Slitrk4 (SLIT and NTRK-like protein 4), Mus musculus

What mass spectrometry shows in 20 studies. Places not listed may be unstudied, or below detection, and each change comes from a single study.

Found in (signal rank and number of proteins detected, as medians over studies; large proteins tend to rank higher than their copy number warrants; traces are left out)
cerebrospinal fluid: no. 560 of 1900 (3 studies, 550 to 840)
granulosa cells: no. 1900 of 3200 (1 study)
hippocampus: no. 3500 of 7100 (4 studies, 2700 to 4100)
cerebral cortex: no. 3900 of 8600 (1 study)
primary neurons: no. 4000 of 9200 (1 study)
brain: no. 4400 of 9400 (3 studies, 3900 to 6300)
prefrontal cortex: no. 3700 of 6200 (1 study)
hippocampal neurons: no. 4500 of 8000 (1 study)
cortex: no. 4500 of 6700 (1 study)
thalamus: no. 5300 of 8800 (1 study)
striatum: no. 6000 of 8800 (1 study)

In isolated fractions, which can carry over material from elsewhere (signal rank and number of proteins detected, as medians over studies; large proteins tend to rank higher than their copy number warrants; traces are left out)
hippocampus, synaptosomes: no. 1200 of 8100 (1 study)
cerebral cortex, synaptosomes: no. 1500 of 8100 (1 study)
cerebral cortex, cytosol: no. 2000 of 8200 (1 study)
hippocampus, cytosol: no. 2200 of 7800 (1 study)

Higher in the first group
pexidartinib (PLX3397) microglia depletion vs untreated control, in cerebrospinal fluid of 3-month-old C57BL/6J mice: 1.9x (n=9)
medium from Atg7 knockout adipocytes vs medium from wild type adipocytes, both on high-fat diet, in medium conditioned for 24 h by gonadal white adipose tissue adipocytes from high-fat-diet-fed mice: 2x (n=4)

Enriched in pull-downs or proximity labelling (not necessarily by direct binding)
PSD95 intrabody-TurboID vs control TurboID, wild-type mice, 1 month, in biotinylated proteins captured from hippocampal CA1 pyramidal neurons of mice: 5.4x (n=4)
PSD95 intrabody-TurboID vs control TurboID, AppNL-G-F mice, 1 month, in biotinylated proteins captured from hippocampal CA1 pyramidal neurons of mice: 3.8x (n=4)
PSD95 intrabody-TurboID vs control TurboID, wild-type mice, 6 months, in biotinylated proteins captured from hippocampal CA1 pyramidal neurons of mice: 4.1x (n=4)
PSD95 intrabody-TurboID vs control TurboID, AppNL-G-F mice, 6 months, in biotinylated proteins captured from hippocampal CA1 pyramidal neurons of mice: 4.8x (n=4); this study has 3 more such comparisons
anti-IgLON5 antibody-induced IgLON5 cluster proximity labeling vs control IgG labeling, in primary hippocampal neurons from wild-type neonatal mice cultured to DIV12, biotinylated by antibody-guided proximity labeling: 3.9x (n=4)